RNA-binding protein 1 (APZ42_021634), Daphnia magna [A0A0P6G7H0]

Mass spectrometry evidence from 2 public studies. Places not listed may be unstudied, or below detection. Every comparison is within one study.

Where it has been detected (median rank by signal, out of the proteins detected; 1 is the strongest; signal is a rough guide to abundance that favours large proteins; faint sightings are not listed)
• gut | #540 of 5000 (1 study)
• whole body | #870 of 4400 (1 study)
• whole organism | #1500 of 2300 (1 study)